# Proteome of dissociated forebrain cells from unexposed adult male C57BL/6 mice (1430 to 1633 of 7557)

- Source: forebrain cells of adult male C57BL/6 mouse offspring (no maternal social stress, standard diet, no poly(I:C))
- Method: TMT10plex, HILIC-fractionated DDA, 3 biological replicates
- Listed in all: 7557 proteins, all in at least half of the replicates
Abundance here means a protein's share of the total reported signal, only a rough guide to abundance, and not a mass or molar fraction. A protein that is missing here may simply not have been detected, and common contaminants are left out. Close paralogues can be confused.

1430. Elongation factor G, mitochondrial (Gfm1)  180 ppm
1431. Small ribosomal subunit protein uS7 (Rps5)  180 ppm
1432. Protein disulfide-isomerase TMX3 (Tmx3)  180 ppm
1433. Ribosome maturation protein SBDS (Sbds)  180 ppm
1434. Neutral amino acid transporter A (Slc1a4)  180 ppm
1435. Dual specificity mitogen-activated protein kinase kinase 1 (Map2k1)  180 ppm
1436. Caprin-1 (Caprin1)  180 ppm
1437. FMR1 autosomal homolog 2 (Fxr2)  180 ppm
1438. Nuclear pore complex protein Nup153 (Nup153)  180 ppm
1439. Uncharacterized protein C1orf198 homolog (Q8C3W1)  180 ppm
1440. Guanylate cyclase soluble subunit beta-1 (Gucy1b1)  180 ppm
1441. 3-mercaptopyruvate sulfurtransferase (Mpst)  180 ppm
1442. Galectin-1 (Lgals1)  180 ppm
1443. Phosphoribosylformylglycinamidine synthase (Pfas)  180 ppm
1444. PEST proteolytic signal-containing nuclear protein (Pcnp)  180 ppm
1445. Bridging integrator 2 (Bin2)  180 ppm
1446. Serine/threonine-protein kinase OSR1 (Oxsr1)  170 ppm
1447. 14-3-3 protein beta/alpha (Ywhab)  170 ppm
1448. Nuclear pore glycoprotein p62 (Nup62)  170 ppm
1449. Flotillin-1 (Flot1)  170 ppm
1450. SH3-containing GRB2-like protein 3-interacting protein 1 (Sgip1)  170 ppm
1451. Inositol 1,4,5-trisphosphate-gated calcium channel ITPR2 (Itpr2)  170 ppm
1452. Guanylate-binding protein 3 (Gbp3)  170 ppm
1453. Neurobeachin (Nbea)  170 ppm
1454. Sodium- and chloride-dependent GABA transporter 1 (Slc6a1)  170 ppm
1455. Dihydropyrimidinase-related protein 4 (Dpysl4)  170 ppm
1456. Vacuolar protein sorting-associated protein 4B (Vps4b)  170 ppm
1457. Hydroxymethylglutaryl-CoA synthase, cytoplasmic (Hmgcs1)  170 ppm
1458. Vacuolar protein sorting-associated protein 26A (Vps26a)  170 ppm
1459. Protein CDV3 (Cdv3)  170 ppm
1460. Rabankyrin-5 (Ankfy1)  170 ppm
1461. Unconventional myosin-Ie (Myo1e)  170 ppm
1462. Ras-related protein Rab-5C (Rab5c)  170 ppm
1463. Metastasis-associated protein MTA1 (Mta1)  170 ppm
1464. Neurofascin (Nfasc)  170 ppm
1465. Inosine triphosphate pyrophosphatase (Itpa)  170 ppm
1466. GrpE protein homolog 1, mitochondrial (Grpel1)  170 ppm
1467. Flavin-containing monooxygenase 1 (Fmo1)  170 ppm
1468. Peptidyl-prolyl cis-trans isomerase FKBP5 (Fkbp5)  170 ppm
1469. Adaptin ear-binding coat-associated protein 2 (Necap2)  170 ppm
1470. Zinc finger protein 512 (Znf512)  170 ppm
1471. ATP synthase F(0) complex subunit e, mitochondrial (Atp5me)  170 ppm
1472. Inosine-5'-monophosphate dehydrogenase 2 (Impdh2)  170 ppm
1473. Dolichyl-diphosphooligosaccharide--protein glycosyltransferase subunit STT3B (Stt3b)  170 ppm
1474. RAB11-binding protein RELCH (Relch)  170 ppm
1475. Aminoacyl tRNA synthase complex-interacting multifunctional protein 1 (Aimp1)  170 ppm
1476. Epsin-2 (Epn2)  170 ppm
1477. IQ motif and SEC7 domain-containing protein 1 (Iqsec1)  170 ppm
1478. 1,4-alpha-glucan-branching enzyme (Gbe1)  170 ppm
1479. Kinesin-like protein KIF1A (Kif1a)  170 ppm
1480. NADH dehydrogenase [ubiquinone] 1 beta subcomplex subunit 10 (Ndufb10)  170 ppm
1481. Twinfilin-2 (Twf2)  170 ppm
1482. Translocation protein SEC62 (Sec62)  170 ppm
1483. Acyl-coenzyme A thioesterase 11 (Acot11)  170 ppm
1484. Trifunctional purine biosynthetic protein adenosine-3 (Gart)  170 ppm
1485. FRY like transcription coactivator (Fryl)  170 ppm
1486. Ras-related protein Rab-5A (Rab5a)  170 ppm
1487. Beta-catenin-like protein 1 (Ctnnbl1)  170 ppm
1488. DnaJ homolog subfamily B member 4 (Dnajb4)  170 ppm
1489. Dystrophin (Dmd)  170 ppm
1490. GTPase-activating protein and VPS9 domain-containing protein 1 (Gapvd1)  170 ppm
1491. Cytochrome c oxidase subunit 6C (Cox6c)  170 ppm
1492. Methionine--tRNA ligase, cytoplasmic (Mars1)  170 ppm
1493. Serine/arginine-rich splicing factor 7 (Srsf7)  170 ppm
1494. Beta-crystallin B1 (Crybb1)  170 ppm
1495. Eukaryotic translation initiation factor 3 subunit I (Eif3i)  170 ppm
1496. Eukaryotic translation initiation factor 2 subunit 3, X-linked (Eif2s3x/Eif2s3y)  170 ppm
1497. Perilipin-3 (Plin3)  170 ppm
1498. Ferritin light chain 1 (Ftl1)  170 ppm
1499. Protein OSCP1 (Oscp1)  170 ppm
1500. Mesencephalic astrocyte-derived neurotrophic factor (Manf)  170 ppm
1501. High mobility group protein HMG-I/HMG-Y (Hmga1)  170 ppm
1502. Acidic leucine-rich nuclear phosphoprotein 32 family member E (Anp32e)  170 ppm
1503. Peptidyl-prolyl cis-trans isomerase FKBP3 (Fkbp3)  170 ppm
1504. Actin-related protein 2/3 complex subunit 3 (Arpc3)  170 ppm
1505. Brefeldin A-inhibited guanine nucleotide-exchange protein 2 (Arfgef2)  170 ppm
1506. Monofunctional C1-tetrahydrofolate synthase, mitochondrial (Mthfd1l)  170 ppm
1507. Protein FAM162A (Fam162a)  170 ppm
1508. ARF GTPase-activating protein GIT1 (Git1)  170 ppm
1509. Glycine amidinotransferase, mitochondrial (Gatm)  170 ppm
1510. Glucose 1,6-bisphosphate synthase (Pgm2l1)  170 ppm
1511. Protein O-GlcNAcase (Oga)  170 ppm
1512. Hepatoma-derived growth factor-related protein 3 (Hdgfl3)  170 ppm
1513. 1-phosphatidylinositol 4,5-bisphosphate phosphodiesterase beta-3 (Plcb3)  170 ppm
1514. Protein kinase C delta type (Prkcd)  170 ppm
1515. WD repeat-containing protein 19 (Wdr19)  170 ppm
1516. Ubiquilin-2 (Ubqln2)  170 ppm
1517. Solute carrier family 12 member 4 (Slc12a4)  170 ppm
1518. Adenylosuccinate lyase (Adsl)  170 ppm
1519. Actin-binding LIM protein 1 (Ablim1)  170 ppm
1520. Transmembrane 9 superfamily member 3 (Tm9sf3)  170 ppm
1521. Small ribosomal subunit protein eS17 (Rps17)  170 ppm
1522. RNA-binding protein 39 (Rbm39)  170 ppm
1523. Endoplasmic reticulum metallopeptidase 1 (Ermp1)  170 ppm
1524. DCC-interacting protein 13-beta (Appl2)  170 ppm
1525. Anoctamin-6 (Ano6)  170 ppm
1526. Plasma membrane calcium-transporting ATPase 4 (Atp2b4)  170 ppm
1527. Core histone macro-H2A.2 (Macroh2a2)  170 ppm
1528. FYVE and coiled-coil domain-containing protein 1 (Fyco1)  170 ppm
1529. Golgin subfamily A member 3 (Golga3)  170 ppm
1530. 6-phosphogluconolactonase (Pgls)  170 ppm
1531. Tubulin-specific chaperone D (Tbcd)  170 ppm
1532. Contactin-associated protein 1 (Cntnap1)  170 ppm
1533. Trafficking protein particle complex subunit 11 (Trappc11)  170 ppm
1534. Glutathione synthetase (Gss)  170 ppm
1535. Centrosomal protein of 128 kDa (Cep128)  170 ppm
1536. Omega-amidase NIT2 (Nit2)  170 ppm
1537. RNA-binding protein Musashi homolog 2 (Msi2)  170 ppm
1538. Thymocyte nuclear protein 1 (Thyn1)  160 ppm
1539. Phosphatidylinositol 5-phosphate 4-kinase type-2 alpha (Pip4k2a)  160 ppm
1540. CB1 cannabinoid receptor-interacting protein 1 (Cnrip1)  160 ppm
1541. Beta-parvin (Parvb)  160 ppm
1542. Sodium channel protein type 2 subunit alpha (Scn2a)  160 ppm
1543. NADH dehydrogenase [ubiquinone] iron-sulfur protein 7, mitochondrial (Ndufs7)  160 ppm
1544. Eukaryotic translation initiation factor 3 subunit G (Eif3g)  160 ppm
1545. Plastin-1 (Pls1)  160 ppm
1546. Phospholipid hydroperoxide glutathione peroxidase GPX4 (Gpx4)  160 ppm
1547. TSC22 domain family protein 1 (Tsc22d1)  160 ppm
1548. Methionine adenosyltransferase 2 subunit beta (Mat2b)  160 ppm
1549. Wings apart-like protein homolog (Wapl)  160 ppm
1550. NAD kinase 2, mitochondrial (Nadk2)  160 ppm
1551. Regulation of nuclear pre-mRNA domain-containing protein 1B (Rprd1b)  160 ppm
1552. Adenosine 5'-monophosphoramidase HINT1 (Hint1)  160 ppm
1553. Palladin (Palld)  160 ppm
1554. Large ribosomal subunit protein uL15 (Rpl27a)  160 ppm
1555. Ras-related protein Rab-3D (Rab3d)  160 ppm
1556. Neurolysin, mitochondrial (Nln)  160 ppm
1557. Ran-binding protein 3 (Ranbp3)  160 ppm
1558. Proteasome subunit beta type-1 (Psmb1)  160 ppm
1559. Amine oxidase [copper-containing] 3 (Aoc3)  160 ppm
1560. Large ribosomal subunit protein P1 (Rplp1)  160 ppm
1561. SH3 domain-containing kinase-binding protein 1 (Sh3kbp1)  160 ppm
1562. Heme oxygenase 2 (Hmox2)  160 ppm
1563. Focal adhesion kinase 1 (Ptk2)  160 ppm
1564. Serine/threonine-protein phosphatase 2A 56 kDa regulatory subunit alpha isoform (Ppp2r5a)  160 ppm
1565. 1-phosphatidylinositol 4,5-bisphosphate phosphodiesterase gamma-2 (Plcg2)  160 ppm
1566. Prostaglandin reductase 2 (Ptgr2)  160 ppm
1567. Protein CASP (Cux1)  160 ppm
1568. Anillin (Anln)  160 ppm
1569. TBC1 domain family member 9B (Tbc1d9b)  160 ppm
1570. Vinexin (Sorbs3)  160 ppm
1571. SEC24 homolog C, COPII coat complex component (Sec24c)  160 ppm
1572. Vesicle-trafficking protein SEC22b (Sec22b)  160 ppm
1573. Small ribosomal subunit protein uS12 (Rps23)  160 ppm
1574. Pyridoxal phosphate homeostasis protein (Plpbp)  160 ppm
1575. Vesicle-associated membrane protein 2 (Vamp2)  160 ppm
1576. Arginine and glutamate-rich protein 1 (Arglu1)  160 ppm
1577. Ubiquitin carboxyl-terminal hydrolase 39 (Usp39)  160 ppm
1578. Protein NDRG1 (Ndrg1)  160 ppm
1579. Phosphofurin acidic cluster sorting protein 1 (Pacs1)  160 ppm
1580. Acylglycerol kinase, mitochondrial (Agk)  160 ppm
1581. Phosphoglucomutase-like protein 5 (Pgm5)  160 ppm
1582. Calcineurin B homologous protein 1 (Chp1)  160 ppm
1583. Phosphatidylinositol 4-phosphate 5-kinase type-1 gamma (Pip5k1c)  160 ppm
1584. Golgi-specific brefeldin A-resistance guanine nucleotide exchange factor 1 (Gbf1)  160 ppm
1585. Adenylate kinase 2, mitochondrial (Ak2)  160 ppm
1586. Golgin subfamily A member 5 (Golga5)  160 ppm
1587. ADP-ribosylation factor-like protein 8A (Arl8a)  160 ppm
1588. Tumor protein D52 (Tpd52)  160 ppm
1589. Glyoxylate reductase/hydroxypyruvate reductase (Grhpr)  160 ppm
1590. Drebrin (Dbn1)  160 ppm
1591. Lysosomal alpha-glucosidase (Gaa)  160 ppm
1592. Translocon-associated protein subunit alpha (Ssr1)  160 ppm
1593. Myosin regulatory light chain 12B (Myl12b)  160 ppm
1594. Cap-specific mRNA (nucleoside-2'-O-)-methyltransferase 1 (Cmtr1)  160 ppm
1595. glutathione transferase (Gstt3)  160 ppm
1596. Phosphatidylinositide phosphatase SAC2 (Inpp5f)  160 ppm
1597. Thioredoxin-dependent peroxide reductase, mitochondrial (Prdx3)  160 ppm
1598. Chromobox protein homolog 5 (Cbx5)  160 ppm
1599. Hepatic and glial cell adhesion molecule (Hepacam)  160 ppm
1600. Erbin (Erbin)  160 ppm
1601. Ubiquitin carboxyl-terminal hydrolase 14 (Usp14)  160 ppm
1602. Prenylcysteine oxidase 1 (Pcyox1)  160 ppm
1603. Proteasome subunit beta type-5 (Psmb5)  160 ppm
1604. Glycerol-3-phosphate dehydrogenase 1-like protein (Gpd1l)  160 ppm
1605. WASH complex subunit 5 (Washc5)  160 ppm
1606. Beta-adducin (Add2)  160 ppm
1607. BAG family molecular chaperone regulator 3 (Bag3)  160 ppm
1608. X-ray repair cross-complementing protein 6 (Xrcc6)  160 ppm
1609. Nuclear autoantigenic sperm protein (Nasp)  160 ppm
1610. Syntaxin-7 (Stx7)  160 ppm
1611. Pericentriolar material 1 protein (Pcm1)  160 ppm
1612. Protein transport protein Sec23A (Sec23a)  160 ppm
1613. Protein flightless-1 homolog (Flii)  160 ppm
1614. Voltage-dependent calcium channel subunit alpha-2/delta-1 (Cacna2d1)  160 ppm
1615. Dehydrogenase/reductase SDR family member 1 (Dhrs1)  160 ppm
1616. Actin-related protein 2/3 complex subunit 5-like protein (Arpc5l)  160 ppm
1617. Large ribosomal subunit protein uL6 (Rpl9)  160 ppm
1618. Translocation protein SEC63 homolog (Sec63)  160 ppm
1619. Eukaryotic translation initiation factor 3 subunit M (Eif3m)  160 ppm
1620. Outer dense fiber protein 2 (Odf2)  160 ppm
1621. eIF5-mimic protein 2 (Bzw1)  160 ppm
1622. Gap junction alpha-1 protein (Gja1)  160 ppm
1623. N-acetylneuraminate-9-phosphate synthase (Nans)  160 ppm
1624. rRNA 2'-O-methyltransferase fibrillarin (Fbl)  160 ppm
1625. ADP-ribosylation factor GTPase-activating protein 2 (Arfgap2)  160 ppm
1626. Receptor-type tyrosine-protein phosphatase alpha (Ptpra)  160 ppm
1627. Cyclin-G-associated kinase (Gak)  160 ppm
1628. RNA-binding protein 12 (Rbm12)  160 ppm
1629. PAT complex subunit CCDC47 (Ccdc47)  160 ppm
1630. Sodium/calcium exchanger 1 (Slc8a1)  160 ppm
1631. Chitinase domain-containing protein 1 (Chid1)  160 ppm
1632. Outer mitochondrial transmembrane helix translocase (Atad1)  160 ppm
1633. Microtubule-associated protein RP/EB family member 3 (Mapre3)  160 ppm